Equus caballus ANGPTL7 (Angiopoietin like 7)

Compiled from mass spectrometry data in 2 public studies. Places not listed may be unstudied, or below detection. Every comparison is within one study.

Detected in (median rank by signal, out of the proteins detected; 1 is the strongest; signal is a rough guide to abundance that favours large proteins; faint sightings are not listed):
- common digital extensor tendon — #18 of 3800 (1 study)
- deep digital flexor tendon — #46 of 3900 (1 study)
- superficial digital flexor tendon — #56 of 4600 (1 study)
- articular cartilage — #1400 of 3000 (1 study)

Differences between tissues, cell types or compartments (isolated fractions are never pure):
- deep digital flexor tendon vs common digital extensor tendon, in Equus caballus: 4.7× lower (n=19)
- superficial digital flexor tendon vs common digital extensor tendon, in Equus caballus: 5.4× lower (n=19)